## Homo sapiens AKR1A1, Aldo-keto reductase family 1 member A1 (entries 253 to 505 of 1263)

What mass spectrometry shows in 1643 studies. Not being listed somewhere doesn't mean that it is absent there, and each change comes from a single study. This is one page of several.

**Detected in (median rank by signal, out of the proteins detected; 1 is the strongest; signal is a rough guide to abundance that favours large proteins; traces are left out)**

• hTERT RPE-1 cells — rank 600 of 7100 (3 studies, 270 to 1000)
• dermis — rank 360 of 2500 (2 studies, 200 to 510)
• thyroid — rank 310 of 1900 (3 studies, 200 to 350)
• BeWo b30 cells — rank 450 of 4000 (1 study)
• femoral artery — rank 430 of 3600 (1 study)
• lymph node perfusate — rank 270 of 1500 (1 study)
• SKOV3-IP1 cells — rank 560 of 6300 (1 study)
• kidney organoids — rank 440 of 3800 (2 studies, 300 to 590)
• memory T cells — rank 530 of 5500 (1 study)
• sonicate fluid — rank 310 of 1900 (2 studies, 170 to 440)
• cardiac organoids — rank 520 of 5200 (2 studies, 190 to 840)
• RPTEC/TERT1 cells — rank 410 of 3300 (2 studies, 280 to 540)
• brainstem — rank 450 of 4000 (1 study)
• glomerulus — rank 290 of 1600 (6 studies, 160 to 430)
• SGBS preadipocytes — rank 360 of 2600 (1 study)
• oral squamous cell carcinoma — rank 480 of 4600 (1 study)
• SNU-387 cells — rank 570 of 6300 (2 studies, 280 to 850)
• naive T cells — rank 530 of 5400 (1 study)
• endothelial colony forming cells — rank 650 of 8300 (1 study)
• SD-1 cells — rank 540 of 5700 (1 study)
• SNU-475 cells — rank 230 of 1000 (1 study)
• A431 cells — rank 570 of 6200 (4 studies, 310 to 3800)
• VCaP cells — rank 570 of 6300 (2 studies, 570 to 580)
• anus — rank 370 of 2600 (1 study)
• H1944 cells — rank 380 of 2700 (1 study)
• iPSC-derived dopaminergic neurons — rank 690 of 8800 (1 study)
• melanoma — rank 630 of 7300 (3 studies, 420 to 1200)
• ovary — rank 440 of 3600 (2 studies, 380 to 510)
• pericytes (Homo sapiens with Severe acute respiratory syndrome coronavirus 2) — rank 600 of 6500 (1 study)
• left ventricle — rank 520 of 5000 (5 studies, 280 to 920)
• JHOC-5 cells — rank 610 of 6900 (2 studies, 140 to 1100)
• SK-N-BE(2) cells — rank 600 of 6600 (2 studies, 470 to 730)
• cortical plate — rank 380 of 2600 (1 study)
• ascending colon — rank 360 of 2300 (1 study)
• monocytes (Homo sapiens with Zika virus) — rank 400 of 2800 (1 study)
• SET-2 cells — rank 580 of 5900 (1 study)
• sperm — rank 380 of 2600 (9 studies, middle half 150 to 470)
• vertebra — rank 570 of 5700 (1 study)
• colon goblet cells — rank 620 of 6800 (1 study)
• CD34+ bone marrow cells — rank 480 of 4100 (1 study)
• breast — rank 360 of 2300 (6 studies, 250 to 430)
• hippocampal graft (Homo sapiens with Mus musculus) — rank 670 of 7600 (1 study)
• dermal lymphatic endothelial cells — rank 520 of 4600 (1 study)
• HFFF-TERT fibroblasts (Homo sapiens with Vaccinia virus) — rank 640 of 6900 (2 studies, 400 to 880)
• GAMG cells — rank 640 of 7000 (2 studies, 580 to 710)
• iPSC-derived retinal pigment epithelium — rank 670 of 7600 (1 study)
• pancreatic tumor epithelium — rank 440 of 3200 (1 study)
• brainstem organoids — rank 420 of 3000 (1 study)
• valve interstitial cells — rank 680 of 7600 (1 study)
• NALM-6 cells — rank 700 of 8100 (1 study)
• cardiac fibroblasts — rank 440 of 3200 (2 studies, 190 to 680)
• brain — rank 530 of 4700 (5 studies, 420 to 680)
• mesenchymal stem cells — rank 620 of 6300 (3 studies, 510 to 920)
• oocytes — rank 340 of 1900 (1 study)
• endometrial stromal cells — rank 280 of 1300 (1 study)
• CD4+CCR6+ T cells — rank 550 of 5000 (1 study)
• PSN1 cells — rank 740 of 8900 (1 study)
• HFF-1 cells — rank 540 of 4700 (4 studies, 220 to 1000)
• sweat — rank 240 of 920 (2 studies)
• NBL-S cells — rank 490 of 3900 (1 study)
• aortic valve — rank 490 of 3800 (1 study)
• HFF-1 cells (Homo sapiens with Monkeypox virus) — rank 440 of 3000 (1 study)
• pelvis bone marrow — rank 590 of 5500 (1 study)
• UT-7 cells — rank 610 of 5900 (1 study)
• MOLT-16 cells — rank 460 of 3400 (1 study)
• WaGa cells (Homo sapiens with Merkel cell polyomavirus) — rank 510 of 4200 (1 study)
• MOLT-4 cells — rank 590 of 5600 (2 studies, 580 to 600)
• BT40 cells — rank 540 of 4600 (1 study)
• Caki-2 cells — rank 460 of 3300 (1 study)
• Ishikawa cells — rank 580 of 5400 (2 studies, 490 to 680)
• NIH:OVCAR-3 cells — rank 560 of 4900 (1 study)
• right ventricle myocardium — rank 410 of 2600 (1 study)
• stem cell-derived cerebral organoids — rank 600 of 5600 (1 study)
• colon cancer cells — rank 630 of 6100 (1 study)
• transplanted colon organoids — rank 550 of 4700 (1 study)
• internal thoracic artery endothelial cells — rank 440 of 3000 (1 study)
• neural progenitor cells — rank 610 of 5700 (5 studies, 350 to 730)
• gingival crevicular fluid (Homo sapiens with microbial community) — rank 400 of 2500 (1 study)
• pancreatic ductal adenocarcinoma xenograft (Homo sapiens with Mus musculus) — rank 430 of 2800 (1 study)
• neural stem cell spheroids — rank 420 of 2600 (1 study)
• intestine — rank 400 of 2400 (2 studies, 300 to 490)
• SK-MEL-239 cells — rank 560 of 4700 (1 study)
• mature scar — rank 310 of 1400 (1 study)
• spleen — rank 470 of 3200 (1 study)
• pancreatic cancer cell lines — rank 490 of 3500 (1 study)
• H441 cells — rank 720 of 7600 (3 studies, 670 to 1200)
• A431/CCKBR cells — rank 490 of 3500 (1 study)
• H9 embryonic stem cells — rank 560 of 4600 (1 study)
• high-grade glioma — rank 490 of 3500 (2 studies, 410 to 570)
• induced pluripotent stem cells — rank 700 of 7000 (20 studies, middle half 600 to 890)
• 2102Ep cells — rank 470 of 3200 (1 study)
• hippocampus — rank 540 of 4100 (4 studies, 420 to 1000)
• peripheral blood leukemia cells — rank 630 of 5600 (3 studies, 630 to 880)
• motor cortex — rank 470 of 3000 (1 study)
• bone marrow mesenchymal progenitor cells — rank 500 of 3500 (1 study)
• IMR-90 cells — rank 730 of 7500 (1 study)
• podocytes — rank 440 of 2700 (2 studies, 190 to 680)
• ChiPS4 cells — rank 520 of 3900 (1 study)
• HFFF2 cells — rank 690 of 6700 (1 study)
• HepG2 cells — rank 660 of 6000 (20 studies, middle half 410 to 840)
• A-498 cells — rank 620 of 5300 (2 studies, 610 to 640)
• gastric tumor tissue immune cells — rank 340 of 1600 (1 study)
• KARPAS-45 cells — rank 500 of 3400 (1 study)
• iPS cells — rank 500 of 3400 (5 studies, 360 to 1100)
• Huh-7 Lunet cells — rank 440 of 2700 (1 study)
• seminal vesicle — rank 370 of 1800 (1 study)
• frontal cortex — rank 510 of 3500 (6 studies, 400 to 1200)
• regulatory T cells — rank 480 of 3100 (1 study)
• iPSC-derived endothelial cells — rank 700 of 6700 (1 study)
• U937 cells — rank 630 of 5400 (6 studies, 490 to 870)
• thrombus — rank 360 of 1800 (2 studies, 270 to 450)
• colorectal cancer organoids — rank 590 of 4600 (4 studies, 320 to 970)
• Mono-Mac-6 cells — rank 670 of 6000 (1 study)
• teratoma — rank 500 of 3400 (1 study)
• cervical squamous cell carcinoma cells — rank 690 of 6300 (1 study)
• right atrial appendage — rank 540 of 3900 (1 study)
• medulla oblongata — rank 470 of 2900 (1 study)
• left atrial appendage — rank 410 of 2200 (1 study)
• mitral valve — rank 380 of 1900 (2 studies, 370 to 390)
• PNT1A cells — rank 640 of 5300 (1 study)
• fibroblastic foci — rank 390 of 2000 (2 studies, 360 to 430)
• gastric tumor stroma — rank 340 of 1500 (1 study)
• colon organoids — rank 510 of 3300 (3 studies, 500 to 740)
• colon submucosa/wall — rank 480 of 3000 (1 study)
• neural stem cells — rank 800 of 8400 (2 studies, 570 to 1000)
• HSB-2 cells — rank 500 of 3300 (1 study)
• H226 cells — rank 490 of 3100 (1 study)
• mammary gland — rank 270 of 950 (1 study)
• cancer-associated fibroblasts — rank 720 of 6700 (2 studies, 700 to 740)
• dermal fibroblasts — rank 660 of 5700 (9 studies, middle half 560 to 980)
• entorhinal cortex — rank 610 of 4800 (1 study)
• NCI-H2030 cells — rank 660 of 5600 (2 studies, 150 to 1200)
• gingival crevicular fluid — rank 260 of 880 (1 study)
• olfactory neuroepithelial cells — rank 480 of 2900 (1 study)
• pelvis — rank 650 of 5400 (1 study)
• glioblastoma — rank 520 of 3400 (8 studies, middle half 370 to 690)
• CCRF-CEM cells — rank 540 of 3600 (1 study)
• iPSC-derived myoblasts — rank 670 of 5700 (1 study)
• LUHMES cells — rank 610 of 4700 (2 studies, 440 to 780)
• HEK293A cells — rank 590 of 4400 (1 study)
• conventional CD4+ T cells — rank 490 of 3000 (1 study)
• HEK293 Flp-In cells — rank 820 of 8400 (1 study)
• HUVEC — rank 710 of 6300 (6 studies, 300 to 820)
• cerebral cortex — rank 610 of 4600 (6 studies, 430 to 1300)
• white matter — rank 400 of 2000 (6 studies, 300 to 750)
• lung airway cells — rank 340 of 1500 (1 study)
• fibroblasts (Homo sapiens with human cytomegalovirus) — rank 730 of 6600 (1 study)
• induced regulatory T cells — rank 530 of 3500 (1 study)
• liver microtissues — rank 330 of 1300 (1 study)
• monocytes — rank 480 of 2900 (4 studies, 370 to 820)
• differentiated neural progenitor cells — rank 690 of 5900 (1 study)
• OVSAHO cells — rank 640 of 5000 (1 study)
• SNU-C5 cells (Homo sapiens with Escherichia coli) — rank 870 of 9100 (1 study)
• NUGC cells — rank 430 of 2200 (1 study)
• Kasumi-1 cells — rank 610 of 4500 (3 studies, 300 to 880)
• metastatic tumor — rank 420 of 2100 (1 study)
• Ramos cells — rank 610 of 4500 (5 studies, 480 to 1100)
• monocyte-derived dendritic cells — rank 420 of 2100 (1 study)
• gingival fibroblasts (Homo sapiens with Human alphaherpesvirus 1) — rank 660 of 5200 (1 study)
• MEG-01 cells — rank 780 of 7300 (2 studies, 420 to 1200)
• Hs 578T cells — rank 690 of 5600 (2 studies, 470 to 900)
• ML-2 cells — rank 700 of 5800 (1 study)
• MRC-5 cells — rank 550 of 3500 (3 studies, 420 to 1000)
• umbilical vein endothelial cells — rank 600 of 4100 (6 studies, 460 to 870)
• U2OS cells — rank 650 of 5000 (19 studies, middle half 460 to 980)
• T-REx-293 cells — rank 780 of 7100 (2 studies, 440 to 1100)
• OE19 cells — rank 530 of 3200 (1 study)
• skin — rank 460 of 2400 (14 studies, middle half 370 to 560)
• CA1 region of hippocampus — rank 680 of 5300 (1 study)
• placenta — rank 370 of 1600 (3 studies, 330 to 720)
• visceral adipose tissue — rank 440 of 2300 (3 studies, 220 to 690)
• BT-549 cells — rank 720 of 5900 (4 studies, 300 to 1900)
• lung alveoli — rank 380 of 1700 (1 study)
• SUM159PT cells — rank 700 of 5600 (5 studies, 580 to 1100)
• P12-ICHIKAWA cells — rank 540 of 3300 (1 study)
• A549 cells — rank 740 of 6200 (30 studies, middle half 270 to 1200)
• CD4+ T cells — rank 680 of 5200 (4 studies, 560 to 3300)
• patient-derived glioblastoma cells — rank 600 of 4100 (1 study)
• perirhinal cortex — rank 660 of 4900 (1 study)
• pancreatic stellate cells — rank 620 of 4200 (1 study)
• dental pulp — rank 280 of 870 (1 study)
• HMy2.C1R cells — rank 840 of 7700 (1 study)
• KGN cells — rank 610 of 4100 (3 studies, 390 to 740)
• iPSC-derived neural cells — rank 870 of 8300 (1 study)
• pancreatic stroma — rank 430 of 2000 (1 study)
• LPS141 cells — rank 780 of 6600 (1 study)
• SNU-C5 cells — rank 860 of 8000 (1 study)
• midbrain organoids — rank 640 of 4400 (2 studies, 410 to 870)
• KM12L4a cells — rank 730 of 5600 (1 study)
• naive pluripotent stem cells — rank 640 of 4300 (1 study)
• MAST109 cells — rank 910 of 8700 (1 study)
• neutrophils — rank 520 of 2900 (5 studies, 420 to 880)
• Huh1 cells — rank 750 of 5900 (2 studies, 340 to 1200)
• SeAx cells — rank 580 of 3500 (1 study)
• HFFF2 cells (Homo sapiens with Human betaherpesvirus 5) — rank 810 of 6800 (1 study)
• myotubes — rank 490 of 2500 (3 studies, 420 to 1300)
• SW620 cells — rank 690 of 5000 (6 studies, 510 to 1300)
• bladder cancer cell lines — rank 680 of 4900 (1 study)
• duodenum — rank 360 of 1300 (2 studies, 200 to 520)
• esophagus — rank 520 of 2800 (6 studies, 270 to 920)
• 1321N1 cells — rank 1000 of 11000 (1 study)
• meibomian gland carcinoma cells — rank 600 of 3800 (1 study)
• osteosarcoma cells — rank 830 of 7100 (1 study)
• heart left ventricle — rank 650 of 4300 (4 studies, 440 to 780)
• T47D cells — rank 650 of 4300 (8 studies, middle half 450 to 950)
• CuFi-5 cells — rank 600 of 3700 (1 study)
• uterine fluid — rank 490 of 2400 (1 study)
• myospheres — rank 490 of 2500 (1 study)
• Hs68 cells — rank 340 of 1200 (1 study)
• BJ-5ta cells — rank 800 of 6400 (1 study)
• C1R cells — rank 470 of 2200 (1 study)
• CD3+ T cells — rank 560 of 3100 (1 study)
• luminal progenitor cells — rank 760 of 5800 (1 study)
• astrocytes (Homo sapiens with Severe acute respiratory syndrome coronavirus 2) — rank 750 of 5600 (1 study)
• thoracic aorta — rank 830 of 6800 (1 study)
• OKF6/TERT1 cells — rank 640 of 4100 (1 study)
• epidermis of skin equivalent — rank 610 of 3700 (1 study)
• olfactory bulb — rank 560 of 3000 (2 studies, 260 to 860)
• carotid atherosclerotic plaque — rank 560 of 3000 (2 studies, 270 to 840)
• sputum — rank 380 of 1400 (4 studies, 270 to 410)
• lymphoma cell lines — rank 970 of 9100 (1 study)
• MDA-MB-436 cells — rank 410 of 1600 (1 study)
• naive B cells — rank 580 of 3300 (2 studies, 420 to 750)
• dorsolateral prefrontal cortex — rank 540 of 2800 (1 study)
• breast lobules — rank 310 of 900 (1 study)
• esophageal epithelium — rank 510 of 2500 (1 study)
• craniopharyngioma — rank 620 of 3600 (1 study)
• embryonic stem cells — rank 860 of 7100 (6 studies, 430 to 1300)
• thymus — rank 570 of 3100 (1 study)
• breast milk — rank 220 of 460 (1 study)
• trophoblast stem cells — rank 750 of 5200 (2 studies, 290 to 1200)
• bone marrow mesenchymal stem cells — rank 650 of 4000 (3 studies, 600 to 920)
• GSC456 glioblastoma stem cells — rank 860 of 7000 (1 study)
• Burkitt lymphoma tumor — rank 720 of 4900 (1 study)
• NT2 cells — rank 810 of 6100 (2 studies, 710 to 910)
• tonsil — rank 620 of 3600 (2 studies, 390 to 850)
• iPSC-derived podocytes — rank 610 of 3400 (1 study)
• CD4+ CAR-T cells — rank 750 of 5100 (1 study)
• trophectoderm-like cells — rank 980 of 8600 (1 study)
• arterial media — rank 270 of 670 (1 study)
• EA.hy926 cells — rank 940 of 7900 (2 studies, 490 to 1400)
• ventricular zone — rank 540 of 2600 (1 study)
• NT2-D1 cells — rank 740 of 4800 (1 study)
• brain microvascular endothelial cells — rank 740 of 4900 (5 studies, 600 to 1300)
• retina — rank 680 of 4100 (2 studies, 620 to 740)
• THP-1 macrophages (Homo sapiens with Vaccinia virus) — rank 900 of 7200 (1 study)
• DKFZ-BT40 cells — rank 800 of 5600 (1 study)
• MV4-11 cells — rank 850 of 6300 (6 studies, 680 to 1100)
• acute myeloid leukemia cells — rank 700 of 4300 (1 study)
• urine — rank 450 of 1700 (8 studies, middle half 410 to 660)
• prostate cancer cells — rank 900 of 7100 (3 studies, 750 to 2700)
• MNT-1 cells — rank 820 of 5800 (2 studies, 460 to 1200)
• dermal microvascular endothelial cells — rank 880 of 6700 (2 studies, 530 to 1200)